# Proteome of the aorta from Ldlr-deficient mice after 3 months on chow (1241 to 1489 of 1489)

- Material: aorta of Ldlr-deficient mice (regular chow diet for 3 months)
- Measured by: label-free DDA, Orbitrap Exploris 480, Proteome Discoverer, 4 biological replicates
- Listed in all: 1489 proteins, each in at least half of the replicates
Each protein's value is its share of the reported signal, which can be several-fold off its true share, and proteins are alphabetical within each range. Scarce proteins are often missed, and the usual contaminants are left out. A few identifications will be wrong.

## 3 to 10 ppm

| Gene name | Description |
| --- | --- |
| 4931406C07Rik | RIKEN cDNA 4931406C07 gene |
| Acaa1a | 3-ketoacyl-CoA thiolase A, peroxisomal |
| Acaca | Acetyl-CoA carboxylase 1 |
| Acot13 | Acyl-coenzyme A thioesterase 13 |
| Actr1b | Beta-centractin |
| Acyp1 | Acylphosphatase |
| Ahsa1 | Activator of 90 kDa heat shock protein ATPase homolog 1 |
| Aimp1 | Aminoacyl tRNA synthase complex-interacting multifunctional protein 1 |
| Akr7a2 | Aflatoxin B1 aldehyde reductase member 2 |
| Aldh1l1 | Cytosolic 10-formyltetrahydrofolate dehydrogenase |
| Aoc1l3 | Amine oxidase |
| App | Amyloid-beta A4 protein |
| Arf6 | ADP-ribosylation factor 6 |
| Arfip1 | Arfaptin-1 |
| Atp1b3 | Sodium/potassium-transporting ATPase subunit beta-3 |
| Atp2a1 | Sarcoplasmic/endoplasmic reticulum calcium ATPase 1 |
| Atp6v0d1 | V-type proton ATPase subunit d 1 |
| C8a | Complement component C8 alpha chain |
| C9 | Complement component C9 |
| Cab39 | Calcium-binding protein 39 |
| Cbr3 | Carbonyl reductase [NADPH] 3 |
| Ccdc80 | Coiled-coil domain-containing protein 80 |
| Comp | Cartilage oligomeric matrix protein |
| Cops3 | COP9 signalosome complex subunit 3 |
| Cops4 | COP9 signalosome complex subunit 4 |
| Cops5 | COP9 signalosome complex subunit 5 |
| Cops8 | COP9 signalosome complex subunit 8 |
| Copz1 | Coatomer subunit zeta-1 |
| Coq8a | Atypical kinase COQ8A, mitochondrial |
| Cpn2 | Carboxypeptidase N subunit 2 |
| Cpt1a | Carnitine O-palmitoyltransferase 1, liver isoform |
| Ctsz | Cathepsin Z |
| Dctn1 | Dynactin subunit 1 |
| Ddx17 | Probable ATP-dependent RNA helicase DDX17 |
| Ddx6 | Probable ATP-dependent RNA helicase DDX6 |
| Dnajc10 | DnaJ homolog subfamily C member 10 |
| Dnm1l | Dynamin-1-like protein |
| Dync1i2 | Cytoplasmic dynein 1 intermediate chain 2 |
| Eci2 | Enoyl-CoA delta isomerase 2 |
| Efhd1 | EF-hand domain-containing protein D1 |
| Eif3f | Eukaryotic translation initiation factor 3 subunit F |
| Eif3i | Eukaryotic translation initiation factor 3 subunit I |
| Eloc | Elongin-C |
| Ergic1 | Endoplasmic reticulum-Golgi intermediate compartment protein 1 |
| Fkbp10 | Peptidyl-prolyl cis-trans isomerase FKBP10 |
| Glg1 | Golgi apparatus protein 1 |
| Gmppb | Mannose-1-phosphate guanylyltransferase catalytic subunit beta |
| Gpd1l | Glycerol-3-phosphate dehydrogenase 1-like protein |
| Gpx4 | Phospholipid hydroperoxide glutathione peroxidase GPX4 |
| Gucy1b1 | Guanylate cyclase soluble subunit beta-1 |
| Hnrnph2 | Heterogeneous nuclear ribonucleoprotein H2 |
| Hook3 | Protein Hook homolog 3 |
| Hpca | Neuron-specific calcium-binding protein hippocalcin |
| Igkv9-120 | Immunoglobulin kappa chain variable 9-120 |
| Itpr1 | Inositol 1,4,5-trisphosphate-gated calcium channel ITPR1 |
| Lama2 | Laminin subunit alpha-2 |
| Lamp1 | Lysosome-associated membrane glycoprotein 1 |
| Loxl3 | Lysyl oxidase homolog 3 |
| Lypd8l | EP1 |
| Macroh2a2 | Core histone macro-H2A.2 |
| Map2k1 | Dual specificity mitogen-activated protein kinase kinase 1 |
| Marcks | Myristoylated alanine-rich C-kinase substrate |
| Mgll | Monoglyceride lipase |
| Mpp1 | 55 kDa erythrocyte membrane protein |
| Mydgf | Myeloid-derived growth factor |
| Nans | N-acetylneuraminate-9-phosphate synthase |
| Ndufa12 | NADH dehydrogenase [ubiquinone] 1 alpha subcomplex subunit 12 |
| P01638 | Ig kappa chain V-V region L6 |
| P01644 | Ig kappa chain V-V region HP R16.7 |
| P01656 | Ig kappa chain V-III region MOPC 70 |
| Paics | Bifunctional phosphoribosylaminoimidazole carboxylase/phosphoribosylaminoimidazole succinocarboxamide synthetase |
| Pdcd10 | Programmed cell death protein 10 |
| Pfdn2 | Prefoldin subunit 2 |
| Pltp | Phospholipid transfer protein |
| Ppp1ca | Serine/threonine-protein phosphatase PP1-alpha catalytic subunit |
| Prg4 | Proteoglycan 4 |
| Psap | Prosaposin |
| Psmd7 | 26S proteasome non-ATPase regulatory subunit 7 |
| Ptpn6 | Tyrosine-protein phosphatase non-receptor type 6 |
| Qars | Glutaminyl-tRNA synthetase |
| Rab8b | Ras-related protein Rab-8B |
| Rexo2 | Oligoribonuclease, mitochondrial |
| Rgn | Regucalcin |
| Rpl29 | Large ribosomal subunit protein eL29 |
| Sec13 | Protein SEC13 homolog |
| Sec61a1 | Protein transport protein Sec61 subunit alpha isoform 1 |
| Septin5 | Septin-5 |
| Sfxn1 | Sideroflexin-1 |
| Snca | Alpha-synuclein |
| Snta1 | Alpha-1-syntrophin |
| Strap | Serine-threonine kinase receptor-associated protein |
| Svs5 | Seminal vesicle secretory protein 5 |
| Synm | Synemin |
| Uba2 | SUMO-activating enzyme subunit 2 |
| Ufm1 | Ubiquitin-fold modifier 1 |
| Uso1 | General vesicular transport factor p115 |
| Wasf2 | Actin-binding protein WASF2 |
| Yes1 | Tyrosine-protein kinase Yes |

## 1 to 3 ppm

| Gene | Description |
| --- | --- |
| Aars1 | Alanine--tRNA ligase, cytoplasmic |
| Abce1 | ATP-binding cassette sub-family E member 1 |
| Acsf2 | Medium-chain acyl-CoA ligase ACSF2, mitochondrial |
| Aimp2 | Aminoacyl tRNA synthase complex-interacting multifunctional protein 2 |
| Akr1c6 | Estradiol 17 beta-dehydrogenase 5 |
| Alcam | Activated leukocyte cell adhesion molecule |
| Aldh3a2 | Aldehyde dehydrogenase |
| Alpl | Alkaline phosphatase, tissue-nonspecific isozyme |
| Angptl2 | Angiopoietin-related protein 2 |
| Apoc2 | Apolipoprotein C-II |
| Arhgap45 | Rho GTPase-activating protein 45 |
| Atg3 | Ubiquitin-like-conjugating enzyme ATG3 |
| Atp6v0a1 | V-type proton ATPase 116 kDa subunit a 1 |
| Atp6v1h | V-type proton ATPase subunit H |
| Azgp1 | Zinc-alpha-2-glycoprotein |
| Bphl | Serine hydrolase BPHL |
| C1qbp | Complement component 1 Q subcomponent-binding protein, mitochondrial |
| C1qc | Complement C1q subcomponent subunit C |
| C1qtnf5 | Complement C1q tumor necrosis factor-related protein 5 |
| C4bpa | C4b-binding protein |
| C5 | Complement C5 |
| Caprin1 | Caprin-1 |
| Carm1 | Histone-arginine methyltransferase CARM1 |
| Cbx1 | Chromobox protein homolog 1 |
| Ccn2 | CCN family member 2 |
| Clec3b | C-type lectin domain family 3, member b |
| Cnpy2 | Protein canopy homolog 2 |
| Cpn1 | Carboxypeptidase N catalytic chain |
| Cpq | Carboxypeptidase Q |
| Cst3 | Cystatin-C |
| Ctnna1 | Catenin alpha-1 |
| Derl1 | Derlin-1 |
| Dnajb11 | DnaJ homolog subfamily B member 11 |
| Dpp7 | Dipeptidyl peptidase 2 |
| Dync1li1 | Cytoplasmic dynein 1 light intermediate chain 1 |
| Eif1 | Eukaryotic translation initiation factor 1 |
| Eif2s1 | Eukaryotic translation initiation factor 2 subunit 1 |
| Eif3g | Eukaryotic translation initiation factor 3 subunit G |
| Eif4h | Eukaryotic translation initiation factor 4H |
| Eif5b | Eukaryotic translation initiation factor 5B |
| Epn2 | Epsin-2 |
| Ezr | Ezrin |
| Fgl2 | Fibroleukin |
| Ftl1 | Ferritin |
| Gbe1 | 1,4-alpha-glucan-branching enzyme |
| Gbp2 | Guanylate-binding protein 2 |
| Gls | Glutaminase |
| Gmppa | Mannose-1-phosphate guanylyltransferase regulatory subunit alpha |
| Gna13 | Guanine nucleotide-binding protein subunit alpha-13 |
| Gpld1 | Glycosyl-phosphatidylinositol-specific phospholipase D |
| H1-1 | Histone H1.1 |
| Hdac1 | Histone deacetylase 1 |
| Hdgfl3 | Hepatoma-derived growth factor-related protein 3 |
| Hexa | Beta-hexosaminidase subunit alpha |
| Hnrnpa0 | Heterogeneous nuclear ribonucleoprotein A0 |
| Iars2 | Isoleucine--tRNA ligase, mitochondrial |
| Igkv12-44 | Immunoglobulin kappa variable 12-44 |
| Itga2b | Integrin alpha-IIb |
| Itga7 | Integrin alpha-7 |
| Letm1 | Mitochondrial proton/calcium exchanger protein |
| Lonp1 | Lon protease homolog, mitochondrial |
| Lrrfip1 | Leucine-rich repeat flightless-interacting protein 1 |
| Lsm8 | U6 snRNA-associated Sm-like protein LSm8 |
| M6pr | Cation-dependent mannose-6-phosphate receptor |
| Map1a | Microtubule-associated protein 1A |
| Map1lc3b | Microtubule-associated proteins 1A/1B light chain 3B |
| Metap2 | Methionine aminopeptidase 2 |
| Mmut | Methylmalonyl-CoA mutase, mitochondrial |
| Mrc2 | C-type mannose receptor 2 |
| Myh1 | Myosin-1 |
| Nap1l4 | Nap1l4 protein |
| Ndufv3 | Complex I-9kD |
| Nek9 | Serine/threonine-protein kinase Nek9 |
| Nhlrc2 | NHL repeat-containing protein 2 |
| Nucb2 | Nucleobindin-2 |
| Numa1 | Nuclear mitotic apparatus protein 1 |
| Ostf1 | Osteoclast-stimulating factor 1 |
| P4ha1 | Procollagen-proline 4-dioxygenase |
| Pck1 | Phosphoenolpyruvate carboxykinase, cytosolic [GTP] |
| Pck2 | Phosphoenolpyruvate carboxykinase (GTP) |
| Poglut3 | Protein O-glucosyltransferase 3 |
| Pon1 | Serum paraoxonase/arylesterase 1 |
| Ppp1r7 | Protein phosphatase 1 regulatory subunit 7 |
| Ppt1 | Palmitoyl-protein thioesterase 1 |
| Prep | Prolyl endopeptidase |
| Puf60 | Poly(U)-binding-splicing factor PUF60 |
| Pxdn | Peroxidasin homolog |
| Rheb | GTP-binding protein Rheb |
| Rimoc1 | RAB7A-interacting MON1-CCZ1 complex subunit 1 |
| Rnpep | Aminopeptidase B |
| Rps17 | Small ribosomal subunit protein eS17 |
| Sbds | Ribosome maturation protein SBDS |
| Scara3 | Scavenger receptor class A member 3 |
| Scfd1 | Sec1 family domain-containing protein 1 |
| Sec24d | Sec24-related gene family, member D (S. cerevisiae) |
| Selenof | Selenoprotein F |
| Serpina3n | Serine protease inhibitor A3N |
| Sf3b3 | Splicing factor 3B subunit 3 |
| Slc1a5 | Amino acid transporter |
| Spon1 | Spondin-1 |
| Spp1 | Osteopontin |
| Srpx | Sushi-repeat-containing protein SRPX |
| Srsf10 | Serine/arginine-rich-splicing factor 10 |
| Stat3 | Signal transducer and activator of transcription 3 |
| Steap3 | Metalloreductase STEAP3 |
| Stx12 | Syntaxin-12 |
| Stx7 | Syntaxin-7 |
| Svil | Supervillin |
| Tax1bp3 | Tax1-binding protein 3 |
| Thrap3 | Thyroid hormone receptor-associated protein 3 |
| Tmx1 | Thioredoxin-related transmembrane protein 1 |
| Tpd52 | Tumor protein D52 |
| Trim28 | Transcription intermediary factor 1-beta |
| Upf1 | Regulator of nonsense transcripts 1 |
| Usp9x | Ubiquitinyl hydrolase 1 |
| Vps26a | Vacuolar protein sorting-associated protein 26A |
| Vps26b | Vacuolar protein sorting-associated protein 26B |
| Xdh | Xanthine dehydrogenase/oxidase |
| Ykt6 | Synaptobrevin homolog YKT6 |

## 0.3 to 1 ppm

| Gene | Name |
| --- | --- |
| Abhd12 | Lysophosphatidylserine lipase ABHD12 |
| Alad | Delta-aminolevulinic acid dehydratase |
| Alox12 | Polyunsaturated fatty acid lipoxygenase ALOX12 |
| C1s1 | Complement C1s-1 subcomponent |
| Clip1 | CAP-Gly domain-containing linker protein 1 |
| Colgalt1 | Procollagen galactosyltransferase 1 |
| Eif4b | Eukaryotic translation initiation factor 4B |
| Gart | Trifunctional purine biosynthetic protein adenosine-3 |
| Hk2 | Hexokinase-2 |
| Ighv13-2 | Immunoglobulin heavy variable 13-2 |
| Klkb1 | Plasma kallikrein |
| Lpl | Lipoprotein lipase |
| Mmp12 | Macrophage metalloelastase |
| Mmp2 | 72 kDa type IV collagenase |
| Nherf1 | Na(+)/H(+) exchange regulatory cofactor NHE-RF1 |
| Nqo2 | Ribosyldihydronicotinamide dehydrogenase [quinone] |
| Plin2 | Perilipin-2 |
| Ptgr3 | Prostaglandin reductase-3 |
| Rps5 | Small ribosomal subunit protein uS7 |
| S100a9 | Protein S100-A9 |
| Scamp3 | Secretory carrier-associated membrane protein 3 |
| Skp1 | S-phase kinase-associated protein 1 |
| Snrpf | Small nuclear ribonucleoprotein F |
| Sts | Steryl-sulfatase |
| Tgfb2 | Transforming growth factor beta |
| Tmed2 | Transmembrane emp24 domain-containing protein 2 |
| Tmod1 | Tropomodulin-1 |
| Tnfrsf11b | Tumor necrosis factor receptor superfamily member 11B |
| Ubqln2 | Ubiquilin-2 |

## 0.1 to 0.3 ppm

| Gene | Name |
| --- | --- |
| Lgals3bp | Galectin-3-binding protein |
| Serpina10 | Protein Z-dependent protease inhibitor |
| Tcirg1 | V-type proton ATPase subunit a |